## SM 43:3;O2

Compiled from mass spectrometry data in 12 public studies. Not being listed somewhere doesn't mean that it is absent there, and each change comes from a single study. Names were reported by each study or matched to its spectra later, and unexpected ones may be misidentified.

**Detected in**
* blood plasma (Homo sapiens)	2 studies
* skeletal muscle (Danio rerio)	1 study
* whole body (Haemonchus contortus)	1 study
* subcutaneous adipose tissue (Homo sapiens)	1 study
* visceral adipose tissue (Homo sapiens)	1 study
* 22Rv1 cells (Homo sapiens)	1 study
* superior frontal grey matter (Homo sapiens)	1 study
* superior frontal white matter (Homo sapiens)	1 study
* superior parietal grey matter (Homo sapiens)	1 study
* superior parietal white matter (Homo sapiens)	1 study
* aortic valve (Homo sapiens)	1 study
* kidney (Mus musculus)	1 study
* bone marrow-derived macrophages (Mus musculus)	1 study
* blood serum (Rattus norvegicus)	1 study
* blood plasma (Rattus norvegicus)	1 study
* lung (Rattus norvegicus)	1 study

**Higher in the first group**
* tricuspid aortic valve tissue from female patients with fibro-calcific aortic valve disease; fibrotic vs mildly diseased section: 3.4× (n=6)
* tricuspid aortic valve tissue from female patients with fibro-calcific aortic valve disease; calcific vs mildly diseased section: 3.9× (n=6)
* tricuspid aortic valve tissue from male patients with fibro-calcific aortic valve disease; calcific vs mildly diseased section: 1.9× (n=8)
* bicuspid aortic valve tissue from male patients with fibro-calcific aortic valve disease; calcific vs mildly diseased section: 2.3× (n=4)
* serum of adult male and female Sprague-Dawley rats; repeated closed-head impacts vs sham, 4 h after: 1.5× (n=11)